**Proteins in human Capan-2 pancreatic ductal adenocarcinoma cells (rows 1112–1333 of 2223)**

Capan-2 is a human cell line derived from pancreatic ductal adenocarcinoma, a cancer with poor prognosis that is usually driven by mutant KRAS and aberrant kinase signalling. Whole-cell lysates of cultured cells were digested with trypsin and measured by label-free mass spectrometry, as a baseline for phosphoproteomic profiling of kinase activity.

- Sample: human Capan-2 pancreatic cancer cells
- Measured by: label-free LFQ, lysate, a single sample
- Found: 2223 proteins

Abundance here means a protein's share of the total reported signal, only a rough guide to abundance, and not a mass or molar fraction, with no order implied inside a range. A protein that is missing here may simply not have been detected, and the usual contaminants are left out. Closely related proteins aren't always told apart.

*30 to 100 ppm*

| symbol | accession | name |
| --- | --- | --- |
| ABHD10 | Q9NUJ1 | Palmitoyl-protein thioesterase ABHD10, mitochondrial |
| ABHD11 | Q8NFV4 | sn-1-specific diacylglycerol lipase ABHD11 |
| ABRACL | Q9P1F3 | Costars family protein ABRACL |
| ACSL4 | O60488 | Long-chain-fatty-acid--CoA ligase 4 |
| ACTL6A/ACTL6B | O96019 | Actin-like protein 6A |
| ADAM9 | Q13443 | Disintegrin and metalloproteinase domain-containing protein 9 |
| ADAR | P55265 | Double-stranded RNA-specific adenosine deaminase |
| ADRM1 | Q16186 | Proteasomal ubiquitin receptor ADRM1 |
| AHCYL1/AHCYL2 | O43865 | S-adenosylhomocysteine hydrolase-like protein 1 |
| AIP | O00170 | AH receptor-interacting protein |
| AK3 | Q9UIJ7 | GTP:AMP phosphotransferase AK3, mitochondrial |
| AKAP12 | Q02952 | A-kinase anchor protein 12 |
| ALDH2 | P05091 | Aldehyde dehydrogenase, mitochondrial |
| ALDOC | P09972 | Fructose-bisphosphate aldolase C |
| ANO1 | Q5XXA6 | Anoctamin-1 |
| AP1B1 | Q10567 | AP-1 complex subunit beta-1 |
| AP1G1 | O43747 | AP-1 complex subunit gamma-1 |
| API5 | Q9BZZ5 | Apoptosis inhibitor 5 |
| APP | P05067 | Amyloid-beta precursor protein |
| ARF6 | P62330 | ADP-ribosylation factor 6 |
| ARFIP1 | P53367 | Arfaptin-1 |
| ARHGDIB | P52566 | Rho GDP-dissociation inhibitor 2 |
| ARL8B | Q9NVJ2 | ADP-ribosylation factor-like protein 8B |
| ARPC5L | Q9BPX5 | Actin-related protein 2/3 complex subunit 5-like protein |
| ARRB1 | P49407 | Beta-arrestin-1 |
| ATP1B3 | P54709 | Sodium/potassium-transporting ATPase subunit beta-3 |
| ATP5MG/ATP5MGL | O75964 | ATP synthase F(0) complex subunit g, mitochondrial |
| ATP6V1B2/ATP6V1B1 | P21281 | V-type proton ATPase subunit B, brain isoform |
| ATXN10 | Q9UBB4 | Ataxin-10 |
| ATXN2L | Q8WWM7 | Ataxin-2-like protein |
| BAG2 | O95816 | BAG family molecular chaperone regulator 2 |
| BAIAP2L1 | Q9UHR4 | BAR/IMD domain-containing adapter protein 2-like 1 |
| BAX | Q07812 | Apoptosis regulator BAX |
| BCAP31 | P51572 | B-cell receptor-associated protein 31 |
| BCCIP | Q9P287 | BRCA2 and CDKN1A-interacting protein |
| BCLAF1 | Q9NYF8 | Bcl-2-associated transcription factor 1 |
| CAPS | Q13938 | Calcyphosin |
| CARS1 | P49589 | Cysteine--tRNA ligase, cytoplasmic |
| CBFB | Q13951 | Core-binding factor subunit beta |
| CD2AP | Q9Y5K6 | CD2-associated protein |
| CDA | P32320 | Cytidine deaminase |
| CGN | Q9P2M7 | Cingulin |
| CHCHD2/CHCHD2P9 | Q9Y6H1 | Coiled-coil-helix-coiled-coil-helix domain-containing protein 2 |
| CHMP1A | Q9HD42 | Charged multivesicular body protein 1a |
| CMBL | Q96DG6 | Carboxymethylenebutenolidase homolog |
| COPS4 | Q9BT78 | COP9 signalosome complex subunit 4 |
| CPSF7 | Q8N684 | Cleavage and polyadenylation specificity factor subunit 7 |
| CSNK2B | P67870 | Casein kinase II subunit beta |
| CSTF2/CSTF2T | P33240 | Cleavage stimulation factor subunit 2 |
| CTSZ | Q9UBR2 | Cathepsin Z |
| CUTA | O60888 | Protein CutA |
| CYB5A | P00167 | Cytochrome b5 |
| CYB5B | O43169 | Cytochrome b5 type B |
| DCTN1 | Q14203 | Dynactin subunit 1 |
| DCTPP1 | Q9H773 | dCTP pyrophosphatase 1 |
| DDX18 | Q9NVP1 | ATP-dependent RNA helicase DDX18 |
| DDX19A/DDX19B/DDX25 | Q9NUU7 | ATP-dependent RNA helicase DDX19A |
| DDX39A | O00148 | ATP-dependent RNA helicase DDX39A |
| DKC1 | O60832 | H/ACA ribonucleoprotein complex subunit DKC1 |
| DNPH1 | O43598 | 5-hydroxymethyl-dUMP N-hydrolase |
| DYNLRB1/DYNLRB2 | Q9NP97 | Dynein light chain roadblock-type 1 |
| EHD4 | Q9H223 | EH domain-containing protein 4 |
| EIF2AK2 | P19525 | Interferon-induced, double-stranded RNA-activated protein kinase |
| EIF3M | Q7L2H7 | Eukaryotic translation initiation factor 3 subunit M |
| ENOPH1 | Q9UHY7 | Enolase-phosphatase E1 |
| ESRP1/ESRP2 | Q6NXG1 | Epithelial splicing regulatory protein 1 |
| EVPL/EVPLL | Q92817 | Envoplakin |
| FAH | P16930 | Fumarylacetoacetase |
| FAM98B | Q52LJ0 | Protein FAM98B |
| FARSA | Q9Y285 | Phenylalanine--tRNA ligase alpha subunit |
| FBXO2 | Q9UK22 | F-box only protein 2 |
| FERMT1 | Q9BQL6 | Fermitin family homolog 1 |
| FHL1 | Q13642 | Four and a half LIM domains protein 1 |
| FLOT1 | O75955 | Flotillin-1 |
| FUBP3 | Q96I24 | Far upstream element-binding protein 3 |
| G3BP2 | Q9UN86 | Ras GTPase-activating protein-binding protein 2 |
| GBA1 | P04062 | Lysosomal acid glucosylceramidase |
| GCSH | P23434 | Glycine cleavage system H protein, mitochondrial |
| GFM1 | Q96RP9 | Elongation factor G, mitochondrial |
| GFUS | Q13630 | GDP-L-fucose synthase |
| GNPDA1/GNPDA2 | P46926 | Glucosamine-6-phosphate deaminase 1 |
| GOLPH3 | Q9H4A6 | Golgi phosphoprotein 3 |
| GRSF1 | Q12849 | G-rich sequence factor 1 |
| H1-2/H1-1/H1-6 | P16403 | Histone H1.2 |
| HAT1 | O14929 | Histone acetyltransferase type B catalytic subunit |
| HCFC1/HCFC2 | P51610 | Host cell factor 1 |
| HEBP2 | Q9Y5Z4 | Heme-binding protein 2 |
| HIBADH | P31937 | 3-hydroxyisobutyrate dehydrogenase, mitochondrial |
| HLA-B/HLA-G | P01889 | HLA class I histocompatibility antigen, B alpha chain |
| HMGCL | P35914 | Hydroxymethylglutaryl-CoA lyase, mitochondrial |
| HMGN2/HMGN3 | P05204 | Non-histone chromosomal protein HMG-17 |
| HSBP1 | O75506 | Heat shock factor-binding protein 1 |
| IDE | P14735 | Insulin-degrading enzyme |
| IDI1/IDI2 | Q13907 | Isopentenyl-diphosphate Delta-isomerase 1 |
| IGF2BP2 | Q9Y6M1 | Insulin-like growth factor 2 mRNA-binding protein 2 |
| IMUP | Q9GZP8 | Immortalization up-regulated protein |
| IST1 | P53990 | IST1 homolog |
| JPT1 | Q9UK76 | Jupiter microtubule associated homolog 1 |
| KLC1 | Q07866 | Kinesin light chain 1 |
| KPNA6/KPNA5 | O60684 | Importin subunit alpha-7 |
| KTN1/MARF1 | Q86UP2 | Kinectin |
| LACTB2 | Q53H82 | Endoribonuclease LACTB2 |
| LMO7 | Q8WWI1 | LIM domain only protein 7 |
| LONP1 | P36776 | Lon protease homolog, mitochondrial |
| LPP | Q93052 | Lipoma-preferred partner |
| LSM7 | Q9UK45 | U6 snRNA-associated Sm-like protein LSm7 |
| LSM8 | O95777 | U6 snRNA-associated Sm-like protein LSm8 |
| MARCKSL1 | P49006 | MARCKS-related protein |
| MBNL1 | Q9NR56 | Muscleblind-like protein 1 |
| MCCC2 | Q9HCC0 | Methylcrotonoyl-CoA carboxylase beta chain, mitochondrial |
| MGST1 | P10620 | Microsomal glutathione S-transferase 1 |
| MGST3 | O14880 | Glutathione S-transferase 3, mitochondrial |
| MRE11 | P49959 | Double-strand break repair protein MRE11 |
| MRPL12 | P52815 | Large ribosomal subunit protein bL12m |
| MTCH2 | Q9Y6C9 | Mitochondrial carrier homolog 2 |
| MVD | P53602 | Diphosphomevalonate decarboxylase |
| NANS | Q9NR45 | N-acetylneuraminate-9-phosphate synthase |
| NAPA/NAPB | P54920 | Alpha-soluble NSF attachment protein |
| NCAPD2 | Q15021 | Condensin complex subunit 1 |
| NCKAP1 | Q9Y2A7 | Nck-associated protein 1 |
| NDUFA4 | O00483 | Cytochrome c oxidase subunit NDUFA4 |
| NDUFA5 | Q16718 | NADH dehydrogenase [ubiquinone] 1 alpha subcomplex subunit 5 |
| NDUFAB1 | O14561 | Acyl carrier protein, mitochondrial |
| NDUFS3 | O75489 | NADH dehydrogenase [ubiquinone] iron-sulfur protein 3, mitochondrial |
| NIPSNAP1 | Q9BPW8 | Protein NipSnap homolog 1 |
| NIT1 | Q86X76 | Deaminated glutathione amidase |
| NNT | Q13423 | NAD(P) transhydrogenase, mitochondrial |
| NOMO2/NOMO3 | Q5JPE7 | BOS complex subunit NOMO2 |
| NPLOC4 | Q8TAT6 | Nuclear protein localization protein 4 homolog |
| NUDCD1 | Q96RS6 | NudC domain-containing protein 1 |
| NUDCD2 | Q8WVJ2 | NudC domain-containing protein 2 |
| OSBP/OSBP2 | P22059 | Oxysterol-binding protein 1 |
| P4HA1 | P13674 | Prolyl 4-hydroxylase subunit alpha-1 |
| PAFAH1B1 | P43034 | Platelet-activating factor acetylhydrolase IB subunit beta |
| PAIP1 | Q9H074 | Polyadenylate-binding protein-interacting protein 1 |
| PARVA | Q9NVD7 | Alpha-parvin |
| PCMT1 | P22061 | Protein-L-isoaspartate(D-aspartate) O-methyltransferase |
| PCYT1A/PCYT1B | P49585 | Choline-phosphate cytidylyltransferase A |
| PDAP1 | Q13442 | 28 kDa heat- and acid-stable phosphoprotein |
| PDCD5 | O14737 | Programmed cell death protein 5 |
| PDXDC1/PDXDC2P | Q6P996 | Pyridoxal-dependent decarboxylase domain-containing protein 1 |
| PFDN4 | Q9NQP4 | Prefoldin subunit 4 |
| PFDN6 | O15212 | Prefoldin subunit 6 |
| PGAM5 | Q96HS1 | Serine/threonine-protein phosphatase PGAM5, mitochondrial |
| PGM2 | Q96G03 | Phosphopentomutase |
| PGRMC1 | O00264 | Membrane-associated progesterone receptor component 1 |
| PHF5A | Q7RTV0 | PHD finger-like domain-containing protein 5A |
| PLIN4 | Q96Q06 | Perilipin-4 |
| POGLUT3 | Q7Z4H8 | Protein O-glucosyltransferase 3 |
| PPIH | O43447 | Peptidyl-prolyl cis-trans isomerase H |
| PPP1CB | P62140 | Serine/threonine-protein phosphatase PP1-beta catalytic subunit |
| PPP1R12A/PPP1R12B | O14974 | Protein phosphatase 1 regulatory subunit 12A |
| PPP1R14B/LIMK2 | Q96C90 | Protein phosphatase 1 regulatory subunit 14B |
| PPP1R7 | Q15435 | Protein phosphatase 1 regulatory subunit 7 |
| PPP3R1 | P63098 | Calcineurin subunit B type 1 |
| PPT1 | P50897 | Palmitoyl-protein thioesterase 1 |
| PRKAR1A | P10644 | cAMP-dependent protein kinase type I-alpha regulatory subunit |
| PRPF40A | O75400 | Pre-mRNA-processing factor 40 homolog A |
| PRPS2 | P11908 | Ribose-phosphate pyrophosphokinase 2 |
| PRRC1 | Q96M27 | Protein PRRC1 |
| PSAT1 | Q9Y617 | Phosphoserine aminotransferase |
| PSME3 | P61289 | Proteasome activator complex subunit 3 |
| PSMF1 | Q92530 | Proteasome inhibitor PI31 subunit |
| PTGES2 | Q9H7Z7 | Prostaglandin E synthase 2 |
| RALB | P11234 | Ras-related protein Ral-B |
| RAP1GDS1 | P52306 | Rap1 GTPase-GDP dissociation stimulator 1 |
| RASA1 | P20936 | Ras GTPase-activating protein 1 |
| RBM4 | Q9BWF3 | RNA-binding protein 4 |
| RBM47/RBM46 | A0AV96 | RNA-binding protein 47 |
| RCN2 | Q14257 | Reticulocalbin-2 |
| RECQL | P46063 | ATP-dependent DNA helicase Q1 |
| RHEB | Q15382 | GTP-binding protein Rheb |
| RPA3 | P35244 | Replication protein A 14 kDa subunit |
| RPL38 | P63173 | Large ribosomal subunit protein eL38 |
| RPRD1B | Q9NQG5 | Regulation of nuclear pre-mRNA domain-containing protein 1B |
| RTN3 | O95197 | Reticulon-3 |
| RUFY1/RUFY3 | Q96T51 | RUN and FYVE domain-containing protein 1 |
| S100A14 | Q9HCY8 | Protein S100-A14 |
| SAP18 | O00422 | Histone deacetylase complex subunit SAP18 |
| SARG | Q9BW04 | Specifically androgen-regulated gene protein |
| SARS1 | P49591 | Serine--tRNA ligase, cytoplasmic |
| SCFD1 | Q8WVM8 | Sec1 family domain-containing protein 1 |
| SF3B4 | Q15427 | Splicing factor 3B subunit 4 |
| SKIC8 | Q9GZS3 | Superkiller complex protein 8 |
| SMC2 | O95347 | Structural maintenance of chromosomes protein 2 |
| SMCHD1 | A6NHR9 | Structural maintenance of chromosomes flexible hinge domain-containing protein 1 |
| SNRPB2 | P08579 | U2 small nuclear ribonucleoprotein B'' |
| SNX5 | Q9Y5X3 | Sorting nexin-5 |
| SNX6 | Q9UNH7 | Sorting nexin-6 |
| SPCS2 | Q15005 | Signal peptidase complex subunit 2 |
| SPCS3 | P61009 | Signal peptidase complex subunit 3 |
| SPINT1 | O43278 | Kunitz-type protease inhibitor 1 |
| SPTLC1 | O15269 | Serine palmitoyltransferase 1 |
| SRSF5 | Q13243 | Serine/arginine-rich splicing factor 5 |
| SSR4 | P51571 | Translocon-associated protein subunit delta |
| STARD9 | Q9P2P6 | StAR-related lipid transfer protein 9 |
| STAT3 | P40763 | Signal transducer and activator of transcription 3 |
| STAU1 | O95793 | Double-stranded RNA-binding protein Staufen homolog 1 |
| STT3A | P46977 | Dolichyl-diphosphooligosaccharide--protein glycosyltransferase subunit STT3A |
| SUCLG2 | Q96I99 | Succinate--CoA ligase [GDP-forming] subunit beta, mitochondrial |
| SWAP70 | Q9UH65 | Switch-associated protein 70 |
| SYNGR2 | O43760 | Synaptogyrin-2 |
| SYPL1 | Q16563 | Synaptophysin-like protein 1 |
| TBCB | Q99426 | Tubulin-folding cofactor B |
| TBL1XR1 | Q9BZK7 | F-box-like/WD repeat-containing protein TBL1XR1 |
| TCERG1/CBLL1/TCERG1L | O14776 | Transcription elongation regulator 1 |
| TFAM | Q00059 | Transcription factor A, mitochondrial |
| TMX1 | Q9H3N1 | Thioredoxin-related transmembrane protein 1 |
| TNS3/TNS2 | Q68CZ2 | Tensin-3 |
| TOMM22 | Q9NS69 | Mitochondrial import receptor subunit TOM22 homolog |
| TOMM40 | O96008 | Mitochondrial import receptor subunit TOM40 homolog |
| TRIP6 | Q15654 | Thyroid receptor-interacting protein 6 |
| TUBA1A/TUBA3D/TUBA3C/… | Q71U36 | Tubulin alpha-1A chain |
| TUBB6 | Q9BUF5 | Tubulin beta-6 chain |
| TWF2/TLR9 | Q6IBS0 | Twinfilin-2 |
| TXNDC12 | O95881 | Thioredoxin domain-containing protein 12 |
| UBR4 | Q5T4S7 | E3 ubiquitin-protein ligase UBR4 |
| UFC1 | Q9Y3C8 | Ubiquitin-fold modifier-conjugating enzyme 1 |
| UNC45A | Q9H3U1 | Protein unc-45 homolog A |
| VAMP3 | Q15836 | Vesicle-associated membrane protein 3 |
| YAP1 | P46937 | Transcriptional coactivator YAP1 |
| ZNF207 | O43670 | BUB3-interacting and GLEBS motif-containing protein ZNF207 |